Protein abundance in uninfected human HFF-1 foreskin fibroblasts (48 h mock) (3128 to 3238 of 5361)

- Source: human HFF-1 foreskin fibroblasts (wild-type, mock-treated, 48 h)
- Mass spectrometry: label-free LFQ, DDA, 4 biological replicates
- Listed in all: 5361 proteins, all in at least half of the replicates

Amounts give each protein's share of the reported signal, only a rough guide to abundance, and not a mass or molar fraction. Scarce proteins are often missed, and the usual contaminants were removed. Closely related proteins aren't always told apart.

{"Rank": 3128, "Symbol": "MTCL1", "Protein id": "Q9Y4B5", "Protein": "Microtubule cross-linking factor 1", "Amount (ppm)": 19, "Found in": "4/4"}
{"Rank": 3129, "Symbol": "IMP4", "Protein id": "Q96G21", "Protein": "U3 small nucleolar ribonucleoprotein protein IMP4", "Amount (ppm)": 19, "Found in": "4/4"}
{"Rank": 3130, "Symbol": "PRPF38B", "Protein id": "Q5VTL8", "Protein": "Pre-mRNA-splicing factor 38B", "Amount (ppm)": 19, "Found in": "4/4"}
{"Rank": 3131, "Symbol": "MORF4L2", "Protein id": "Q15014", "Protein": "Mortality factor 4-like protein 2", "Amount (ppm)": 19, "Found in": "4/4"}
{"Rank": 3132, "Symbol": "TIMM10", "Protein id": "P62072", "Protein": "Mitochondrial import inner membrane translocase subunit Tim10", "Amount (ppm)": 19, "Found in": "4/4"}
{"Rank": 3133, "Symbol": "LLPH", "Protein id": "Q9BRT6", "Protein": "Protein LLP homolog", "Amount (ppm)": 19, "Found in": "4/4"}
{"Rank": 3134, "Symbol": "RASA4/RASA4B", "Protein id": "O43374", "Protein": "Ras GTPase-activating protein 4", "Amount (ppm)": 19, "Found in": "4/4"}
{"Rank": 3135, "Symbol": "ASL", "Protein id": "P04424", "Protein": "Argininosuccinate lyase", "Amount (ppm)": 19, "Found in": "4/4"}
{"Rank": 3136, "Symbol": "SPAG7", "Protein id": "O75391", "Protein": "Sperm-associated antigen 7", "Amount (ppm)": 19, "Found in": "4/4"}
{"Rank": 3137, "Symbol": "MICOS13", "Protein id": "Q5XKP0", "Protein": "MICOS complex subunit MIC13", "Amount (ppm)": 19, "Found in": "4/4"}
{"Rank": 3138, "Symbol": "USP24", "Protein id": "Q9UPU5", "Protein": "Ubiquitin carboxyl-terminal hydrolase 24", "Amount (ppm)": 19, "Found in": "4/4"}
{"Rank": 3139, "Symbol": "EEF1A2", "Protein id": "Q05639", "Protein": "Elongation factor 1-alpha 2", "Amount (ppm)": 19, "Found in": "4/4"}
{"Rank": 3140, "Symbol": "VPS51", "Protein id": "Q9UID3", "Protein": "Vacuolar protein sorting-associated protein 51 homolog", "Amount (ppm)": 19, "Found in": "4/4"}
{"Rank": 3141, "Symbol": "GOSR1", "Protein id": "O95249", "Protein": "Golgi SNAP receptor complex member 1", "Amount (ppm)": 19, "Found in": "4/4"}
{"Rank": 3142, "Symbol": "NRM", "Protein id": "Q8IXM6", "Protein": "Nurim", "Amount (ppm)": 19, "Found in": "4/4"}
{"Rank": 3143, "Symbol": "PCM1", "Protein id": "Q15154", "Protein": "Pericentriolar material 1 protein", "Amount (ppm)": 19, "Found in": "4/4"}
{"Rank": 3144, "Symbol": "SGCB", "Protein id": "Q16585", "Protein": "Beta-sarcoglycan", "Amount (ppm)": 19, "Found in": "4/4"}
{"Rank": 3145, "Symbol": "CREB1", "Protein id": "P16220", "Protein": "Cyclic AMP-responsive element-binding protein 1", "Amount (ppm)": 19, "Found in": "4/4"}
{"Rank": 3146, "Symbol": "HDAC7", "Protein id": "Q8WUI4", "Protein": "Histone deacetylase 7", "Amount (ppm)": 19, "Found in": "4/4"}
{"Rank": 3147, "Symbol": "TRIM32", "Protein id": "Q13049", "Protein": "E3 ubiquitin-protein ligase TRIM32", "Amount (ppm)": 19, "Found in": "4/4"}
{"Rank": 3148, "Symbol": "STRIP1", "Protein id": "Q5VSL9", "Protein": "Striatin-interacting protein 1", "Amount (ppm)": 19, "Found in": "4/4"}
{"Rank": 3149, "Symbol": "CDKN2AIP", "Protein id": "Q9NXV6", "Protein": "CDKN2A-interacting protein", "Amount (ppm)": 19, "Found in": "4/4"}
{"Rank": 3150, "Symbol": "LYPLA2", "Protein id": "O95372", "Protein": "Acyl-protein thioesterase 2", "Amount (ppm)": 19, "Found in": "4/4"}
{"Rank": 3151, "Symbol": "SDC1", "Protein id": "P18827", "Protein": "Syndecan-1", "Amount (ppm)": 19, "Found in": "4/4"}
{"Rank": 3152, "Symbol": "DHX8", "Protein id": "Q14562", "Protein": "ATP-dependent RNA helicase DHX8", "Amount (ppm)": 19, "Found in": "4/4"}
{"Rank": 3153, "Symbol": "VPS53", "Protein id": "Q5VIR6", "Protein": "Vacuolar protein sorting-associated protein 53 homolog", "Amount (ppm)": 19, "Found in": "4/4"}
{"Rank": 3154, "Symbol": "SETD3", "Protein id": "Q86TU7", "Protein": "Actin-histidine N-methyltransferase", "Amount (ppm)": 19, "Found in": "4/4"}
{"Rank": 3155, "Symbol": "NDUFAF4", "Protein id": "Q9P032", "Protein": "NADH dehydrogenase [ubiquinone] 1 alpha subcomplex assembly factor 4", "Amount (ppm)": 19, "Found in": "4/4"}
{"Rank": 3156, "Symbol": "CHCHD2/CHCHD2P9", "Protein id": "Q9Y6H1", "Protein": "Coiled-coil-helix-coiled-coil-helix domain-containing protein 2", "Amount (ppm)": 19, "Found in": "4/4"}
{"Rank": 3157, "Symbol": "PTPRS", "Protein id": "Q13332", "Protein": "Receptor-type tyrosine-protein phosphatase S", "Amount (ppm)": 19, "Found in": "4/4"}
{"Rank": 3158, "Symbol": "PBRM1", "Protein id": "Q86U86", "Protein": "Protein polybromo-1", "Amount (ppm)": 19, "Found in": "4/4"}
{"Rank": 3159, "Symbol": "DCTN5", "Protein id": "Q9BTE1", "Protein": "Dynactin subunit 5", "Amount (ppm)": 19, "Found in": "4/4"}
{"Rank": 3160, "Symbol": "LARP4B", "Protein id": "Q92615", "Protein": "La-related protein 4B", "Amount (ppm)": 19, "Found in": "4/4"}
{"Rank": 3161, "Symbol": "SELENOF", "Protein id": "O60613", "Protein": "Selenoprotein F", "Amount (ppm)": 19, "Found in": "4/4"}
{"Rank": 3162, "Symbol": "EXOSC6", "Protein id": "Q5RKV6", "Protein": "Exosome complex component MTR3", "Amount (ppm)": 19, "Found in": "4/4"}
{"Rank": 3163, "Symbol": "RCOR1", "Protein id": "Q9UKL0", "Protein": "REST corepressor 1", "Amount (ppm)": 19, "Found in": "4/4"}
{"Rank": 3164, "Symbol": "PARP14", "Protein id": "Q460N5", "Protein": "Protein mono-ADP-ribosyltransferase PARP14", "Amount (ppm)": 19, "Found in": "4/4"}
{"Rank": 3165, "Symbol": "PRPSAP2", "Protein id": "O60256", "Protein": "Phosphoribosyl pyrophosphate synthase-associated protein 2", "Amount (ppm)": 19, "Found in": "4/4"}
{"Rank": 3166, "Symbol": "TBCC", "Protein id": "Q15814", "Protein": "Tubulin-specific chaperone C", "Amount (ppm)": 18, "Found in": "4/4"}
{"Rank": 3167, "Symbol": "DNAJC5", "Protein id": "Q9H3Z4", "Protein": "DnaJ homolog subfamily C member 5", "Amount (ppm)": 18, "Found in": "4/4"}
{"Rank": 3168, "Symbol": "RDH14", "Protein id": "Q9HBH5", "Protein": "Retinol dehydrogenase 14", "Amount (ppm)": 18, "Found in": "4/4"}
{"Rank": 3169, "Symbol": "ARIH1", "Protein id": "Q9Y4X5", "Protein": "E3 ubiquitin-protein ligase ARIH1", "Amount (ppm)": 18, "Found in": "4/4"}
{"Rank": 3170, "Symbol": "ISYNA1", "Protein id": "Q9NPH2", "Protein": "Inositol-3-phosphate synthase 1", "Amount (ppm)": 18, "Found in": "4/4"}
{"Rank": 3171, "Symbol": "MRI1", "Protein id": "Q9BV20", "Protein": "Methylthioribose-1-phosphate isomerase", "Amount (ppm)": 18, "Found in": "4/4"}
{"Rank": 3172, "Symbol": "NDUFB6", "Protein id": "O95139", "Protein": "NADH dehydrogenase [ubiquinone] 1 beta subcomplex subunit 6", "Amount (ppm)": 18, "Found in": "4/4"}
{"Rank": 3173, "Symbol": "SYVN1", "Protein id": "Q86TM6", "Protein": "E3 ubiquitin-protein ligase synoviolin", "Amount (ppm)": 18, "Found in": "3/4"}
{"Rank": 3174, "Symbol": "B4GALT1", "Protein id": "P15291", "Protein": "Beta-1,4-galactosyltransferase 1", "Amount (ppm)": 18, "Found in": "4/4"}
{"Rank": 3175, "Symbol": "AEBP1", "Protein id": "Q8IUX7", "Protein": "Adipocyte enhancer-binding protein 1", "Amount (ppm)": 18, "Found in": "4/4"}
{"Rank": 3176, "Symbol": "CHMP1A", "Protein id": "Q9HD42", "Protein": "Charged multivesicular body protein 1a", "Amount (ppm)": 18, "Found in": "4/4"}
{"Rank": 3177, "Symbol": "SLC16A2", "Protein id": "P36021", "Protein": "Monocarboxylate transporter 8", "Amount (ppm)": 18, "Found in": "4/4"}
{"Rank": 3178, "Symbol": "CCDC90B", "Protein id": "Q9GZT6", "Protein": "Coiled-coil domain-containing protein 90B, mitochondrial", "Amount (ppm)": 18, "Found in": "4/4"}
{"Rank": 3179, "Symbol": "CAMLG", "Protein id": "P49069", "Protein": "Guided entry of tail-anchored proteins factor CAMLG", "Amount (ppm)": 18, "Found in": "4/4"}
{"Rank": 3180, "Symbol": "GRIPAP1", "Protein id": "Q4V328", "Protein": "GRIP1-associated protein 1", "Amount (ppm)": 18, "Found in": "4/4"}
{"Rank": 3181, "Symbol": "PTPN13", "Protein id": "Q12923", "Protein": "Tyrosine-protein phosphatase non-receptor type 13", "Amount (ppm)": 18, "Found in": "4/4"}
{"Rank": 3182, "Symbol": "BCAT2", "Protein id": "O15382", "Protein": "Branched-chain-amino-acid aminotransferase, mitochondrial", "Amount (ppm)": 18, "Found in": "4/4"}
{"Rank": 3183, "Symbol": "KRT8", "Protein id": "P05787", "Protein": "Keratin, type II cytoskeletal 8", "Amount (ppm)": 18, "Found in": "4/4"}
{"Rank": 3184, "Symbol": "NMD3", "Protein id": "Q96D46", "Protein": "60S ribosomal export protein NMD3", "Amount (ppm)": 18, "Found in": "4/4"}
{"Rank": 3185, "Symbol": "MRPS14", "Protein id": "O60783", "Protein": "Small ribosomal subunit protein uS14m", "Amount (ppm)": 18, "Found in": "4/4"}
{"Rank": 3186, "Symbol": "RRP7A", "Protein id": "Q9Y3A4", "Protein": "Ribosomal RNA-processing protein 7 homolog A", "Amount (ppm)": 18, "Found in": "4/4"}
{"Rank": 3187, "Symbol": "COMMD4", "Protein id": "Q9H0A8", "Protein": "COMM domain-containing protein 4", "Amount (ppm)": 18, "Found in": "4/4"}
{"Rank": 3188, "Symbol": "SREK1", "Protein id": "Q8WXA9", "Protein": "Splicing regulatory glutamine/lysine-rich protein 1", "Amount (ppm)": 18, "Found in": "4/4"}
{"Rank": 3189, "Symbol": "TMEM41B", "Protein id": "Q5BJD5", "Protein": "Transmembrane protein 41B", "Amount (ppm)": 18, "Found in": "4/4"}
{"Rank": 3190, "Symbol": "TIMM23/TIMM23B", "Protein id": "O14925", "Protein": "Mitochondrial import inner membrane translocase subunit Tim23", "Amount (ppm)": 18, "Found in": "4/4"}
{"Rank": 3191, "Symbol": "CDC23", "Protein id": "Q9UJX2", "Protein": "Cell division cycle protein 23 homolog", "Amount (ppm)": 18, "Found in": "4/4"}
{"Rank": 3192, "Symbol": "MICU1", "Protein id": "Q9BPX6", "Protein": "Calcium uptake protein 1, mitochondrial", "Amount (ppm)": 18, "Found in": "4/4"}
{"Rank": 3193, "Symbol": "DECR2", "Protein id": "Q9NUI1", "Protein": "Peroxisomal 2,4-dienoyl-CoA reductase [(3E)-enoyl-CoA-producing]", "Amount (ppm)": 18, "Found in": "4/4"}
{"Rank": 3194, "Symbol": "SDAD1", "Protein id": "Q9NVU7", "Protein": "Protein SDA1 homolog", "Amount (ppm)": 18, "Found in": "4/4"}
{"Rank": 3195, "Symbol": "NEDD4", "Protein id": "P46934", "Protein": "E3 ubiquitin-protein ligase NEDD4", "Amount (ppm)": 18, "Found in": "4/4"}
{"Rank": 3196, "Symbol": "SDC2", "Protein id": "P34741", "Protein": "Syndecan-2", "Amount (ppm)": 18, "Found in": "4/4"}
{"Rank": 3197, "Symbol": "GALNS", "Protein id": "P34059", "Protein": "N-acetylgalactosamine-6-sulfatase", "Amount (ppm)": 18, "Found in": "4/4"}
{"Rank": 3198, "Symbol": "PSMB10", "Protein id": "P40306", "Protein": "Proteasome subunit beta type-10", "Amount (ppm)": 18, "Found in": "4/4"}
{"Rank": 3199, "Symbol": "ARRB1", "Protein id": "P49407", "Protein": "Beta-arrestin-1", "Amount (ppm)": 18, "Found in": "4/4"}
{"Rank": 3200, "Symbol": "NFIX", "Protein id": "Q14938", "Protein": "Nuclear factor 1 X-type", "Amount (ppm)": 18, "Found in": "4/4"}
{"Rank": 3201, "Symbol": "ANAPC7", "Protein id": "Q9UJX3", "Protein": "Anaphase-promoting complex subunit 7", "Amount (ppm)": 18, "Found in": "4/4"}
{"Rank": 3202, "Symbol": "CDK5", "Protein id": "Q00535", "Protein": "Cyclin-dependent kinase 5", "Amount (ppm)": 18, "Found in": "4/4"}
{"Rank": 3203, "Symbol": "MCCC1", "Protein id": "Q96RQ3", "Protein": "Methylcrotonoyl-CoA carboxylase subunit alpha, mitochondrial", "Amount (ppm)": 18, "Found in": "4/4"}
{"Rank": 3204, "Symbol": "HLA-C", "Protein id": "P10321", "Protein": "HLA class I histocompatibility antigen, C alpha chain", "Amount (ppm)": 18, "Found in": "4/4"}
{"Rank": 3205, "Symbol": "BIRC6", "Protein id": "Q9NR09", "Protein": "Dual E2 ubiquitin-conjugating enzyme/E3 ubiquitin-protein ligase BIRC6", "Amount (ppm)": 18, "Found in": "4/4"}
{"Rank": 3206, "Symbol": "BOLA2", "Protein id": "Q9H3K6", "Protein": "BolA-like protein 2", "Amount (ppm)": 18, "Found in": "4/4"}
{"Rank": 3207, "Symbol": "SSR3", "Protein id": "Q9UNL2", "Protein": "Translocon-associated protein subunit gamma", "Amount (ppm)": 18, "Found in": "4/4"}
{"Rank": 3208, "Symbol": "TRIP4", "Protein id": "Q15650", "Protein": "Activating signal cointegrator 1", "Amount (ppm)": 18, "Found in": "4/4"}
{"Rank": 3209, "Symbol": "TIA1", "Protein id": "P31483", "Protein": "Cytotoxic granule associated RNA binding protein TIA1", "Amount (ppm)": 18, "Found in": "4/4"}
{"Rank": 3210, "Symbol": "VCPIP1", "Protein id": "Q96JH7", "Protein": "Deubiquitinating protein VCPIP1", "Amount (ppm)": 18, "Found in": "4/4"}
{"Rank": 3211, "Symbol": "LEO1", "Protein id": "Q8WVC0", "Protein": "RNA polymerase-associated protein LEO1", "Amount (ppm)": 18, "Found in": "4/4"}
{"Rank": 3212, "Symbol": "CLASP2", "Protein id": "O75122", "Protein": "CLIP-associating protein 2", "Amount (ppm)": 18, "Found in": "4/4"}
{"Rank": 3213, "Symbol": "THEM6", "Protein id": "Q8WUY1", "Protein": "Protein THEM6", "Amount (ppm)": 18, "Found in": "4/4"}
{"Rank": 3214, "Symbol": "CLMP", "Protein id": "Q9H6B4", "Protein": "CXADR-like membrane protein", "Amount (ppm)": 18, "Found in": "4/4"}
{"Rank": 3215, "Symbol": "ARMCX2", "Protein id": "Q7L311", "Protein": "Armadillo repeat-containing X-linked protein 2", "Amount (ppm)": 18, "Found in": "4/4"}
{"Rank": 3216, "Symbol": "ITPRID2", "Protein id": "P28290", "Protein": "Protein ITPRID2", "Amount (ppm)": 18, "Found in": "4/4"}
{"Rank": 3217, "Symbol": "XPC", "Protein id": "Q01831", "Protein": "DNA repair protein complementing XP-C cells", "Amount (ppm)": 18, "Found in": "4/4"}
{"Rank": 3218, "Symbol": "DHRS7B", "Protein id": "Q6IAN0", "Protein": "Dehydrogenase/reductase SDR family member 7B", "Amount (ppm)": 18, "Found in": "4/4"}
{"Rank": 3219, "Symbol": "NOP9", "Protein id": "Q86U38", "Protein": "Nucleolar protein 9", "Amount (ppm)": 18, "Found in": "4/4"}
{"Rank": 3220, "Symbol": "SEC14L2", "Protein id": "O76054", "Protein": "SEC14-like protein 2", "Amount (ppm)": 18, "Found in": "4/4"}
{"Rank": 3221, "Symbol": "MICU2", "Protein id": "Q8IYU8", "Protein": "Calcium uptake protein 2, mitochondrial", "Amount (ppm)": 18, "Found in": "4/4"}
{"Rank": 3222, "Symbol": "SDC4", "Protein id": "P31431", "Protein": "Syndecan-4", "Amount (ppm)": 18, "Found in": "4/4"}
{"Rank": 3223, "Symbol": "FMR1", "Protein id": "Q06787", "Protein": "Fragile X messenger ribonucleoprotein 1", "Amount (ppm)": 18, "Found in": "4/4"}
{"Rank": 3224, "Symbol": "HTT", "Protein id": "P42858", "Protein": "Huntingtin", "Amount (ppm)": 18, "Found in": "4/4"}
{"Rank": 3225, "Symbol": "ARMC8", "Protein id": "Q8IUR7", "Protein": "Armadillo repeat-containing protein 8", "Amount (ppm)": 18, "Found in": "4/4"}
{"Rank": 3226, "Symbol": "NHP2", "Protein id": "Q9NX24", "Protein": "H/ACA ribonucleoprotein complex subunit 2", "Amount (ppm)": 18, "Found in": "4/4"}
{"Rank": 3227, "Symbol": "TCAF1", "Protein id": "Q9Y4C2", "Protein": "TRPM8 channel-associated factor 1", "Amount (ppm)": 18, "Found in": "4/4"}
{"Rank": 3228, "Symbol": "TMEM192", "Protein id": "Q8IY95", "Protein": "Transmembrane protein 192", "Amount (ppm)": 18, "Found in": "4/4"}
{"Rank": 3229, "Symbol": "NCS1", "Protein id": "P62166", "Protein": "Neuronal calcium sensor 1", "Amount (ppm)": 18, "Found in": "4/4"}
{"Rank": 3230, "Symbol": "EPG5", "Protein id": "Q9HCE0", "Protein": "Ectopic P granules protein 5 homolog", "Amount (ppm)": 18, "Found in": "4/4"}
{"Rank": 3231, "Symbol": "CCDC86", "Protein id": "Q9H6F5", "Protein": "Coiled-coil domain-containing protein 86", "Amount (ppm)": 18, "Found in": "4/4"}
{"Rank": 3232, "Symbol": "SMAP", "Protein id": "O00193", "Protein": "Small acidic protein", "Amount (ppm)": 18, "Found in": "4/4"}
{"Rank": 3233, "Symbol": "SMNDC1", "Protein id": "O75940", "Protein": "Survival of motor neuron-related-splicing factor 30", "Amount (ppm)": 17, "Found in": "4/4"}
{"Rank": 3234, "Symbol": "TBC1D9B", "Protein id": "Q66K14", "Protein": "TBC1 domain family member 9B", "Amount (ppm)": 17, "Found in": "4/4"}
{"Rank": 3235, "Symbol": "PPP2R5C", "Protein id": "Q13362", "Protein": "Serine/threonine-protein phosphatase 2A 56 kDa regulatory subunit gamma isoform", "Amount (ppm)": 17, "Found in": "4/4"}
{"Rank": 3236, "Symbol": "AKT2", "Protein id": "P31751", "Protein": "RAC-beta serine/threonine-protein kinase", "Amount (ppm)": 17, "Found in": "4/4"}
{"Rank": 3237, "Symbol": "LYN", "Protein id": "P07948", "Protein": "Tyrosine-protein kinase Lyn", "Amount (ppm)": 17, "Found in": "4/4"}
{"Rank": 3238, "Symbol": "PVR", "Protein id": "P15151", "Protein": "Poliovirus receptor", "Amount (ppm)": 17, "Found in": "4/4"}